== UQCRC2 – Ubiquinol-cytochrome c reductase core protein 2 in Sus scrofa [A0A5G2REY8] ==

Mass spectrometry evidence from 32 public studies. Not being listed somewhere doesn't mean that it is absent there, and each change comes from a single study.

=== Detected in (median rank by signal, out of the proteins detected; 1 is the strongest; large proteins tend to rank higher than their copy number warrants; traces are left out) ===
  left atrium | #48 of 5200 (1 study)
  right atrium | #51 of 5200 (1 study)
  heart left ventricle | #46 of 2400 (2 studies, 38 to 55)
  right ventricle | #73 of 5000 (1 study)
  cecum | #81 of 3500 (1 study)
  left ventricle | #100 of 5000 (1 study)
  proximal colon | #87 of 3500 (1 study)
  granulosa cells | #120 of 3100 (1 study)
  distal colon | #120 of 3200 (1 study)
  kidney | #130 of 3300 (1 study)
  jejunum | #140 of 3500 (1 study)
  heart | #120 of 2400 (1 study)
  duodenum | #140 of 3500 (1 study)
  sperm | #100 of 1700 (1 study)
  ileum | #140 of 3300 (1 study)
  caudate nucleus | #210 of 5100 (1 study)
  cerebral cortex | #210 of 4600 (1 study)
  cerebral cortex | #22 of 44 (1 study)
  anterior pituitary cells | #270 of 6400 (1 study)
  stomach fundus | #190 of 2400 (1 study)
  skeletal muscle | #180 of 1900 (2 studies, 130 to 230)
  IPEC-J2 cells | #190 of 2000 (1 study)
  longissimus dorsi muscle | #300 of 5100 (1 study)
  stomach pylorus | #240 of 3000 (1 study)
  IPEC-J2 cells (Sus scrofa with Salmonella enterica) | #200 of 2100 (1 study)
  sperm | #210 of 1800 (1 study)
  fermented sausage (Sus scrofa with Lactococcus lactis) | #220 of 1900 (1 study)
  liver | #390 of 3700 (2 studies, 310 to 470)
  pancreas | #620 of 6500 (2 studies, 610 to 620)
  peripheral blood mononuclear cells | #430 of 2800 (1 study)
  glomerulus | #300 of 1400 (1 study)
  endometrium | #730 of 5100 (1 study)
  artery | #470 of 2100 (1 study)
  breast | #480 of 2200 (1 study)
  lung lower lobe | #600 of 3200 (1 study)
  pancreatic ductal organoids | #960 of 8300 (1 study)
  lung | #700 of 4200 (2 studies, 530 to 860)
  lung upper lobe | #590 of 2900 (1 study)
  airway leukocytes | #610 of 2400 (1 study)
  skeletal muscle | #410 of 780 (1 study)
  lung | #1100 of 4600 (1 study)
  jejunum | #770 of 1300 (1 study)

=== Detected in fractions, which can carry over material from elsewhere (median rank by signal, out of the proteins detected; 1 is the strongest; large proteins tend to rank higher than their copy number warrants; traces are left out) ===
  gastric parietal cells, stimulation-associated vesicles | #120 of 2400 (1 study)
  gastric parietal cells, tubulovesicles | #170 of 2400 (1 study)
  artery, decellularized extracellular matrix | #470 of 2400 (1 study)

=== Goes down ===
  skeletal muscle (tibialis cranialis) of 3.5-month-old pigs; Duchenne muscular dystrophy model (DMD exon 52 deletion) vs wild type: 2.1× (n=3)